# BP2549, Sugar transport protein, Bordetella pertussis

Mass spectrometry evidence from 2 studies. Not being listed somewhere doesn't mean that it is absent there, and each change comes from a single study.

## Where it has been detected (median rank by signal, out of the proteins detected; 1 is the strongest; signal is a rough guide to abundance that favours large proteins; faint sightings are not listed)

• cultured cells	rank 580 of 1700 (2 studies, 480 to 680)

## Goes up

• hfq deletion vs wild type, both in iron-depleted medium, in Bordetella pertussis Tohama I cultured in Steiner-Scholte medium: 2.5x (n=4)
• iron-depleted vs iron-replete medium, hfq mutant, in Bordetella pertussis Tohama I cultured in Steiner-Scholte medium: 3x (n=4)

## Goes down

• 50 mM MgSO4 modulating conditions vs non-modulating conditions, in wild type, in Bordetella pertussis Tohama I cells grown in Stainer-Scholte medium: 2.1x (n=5)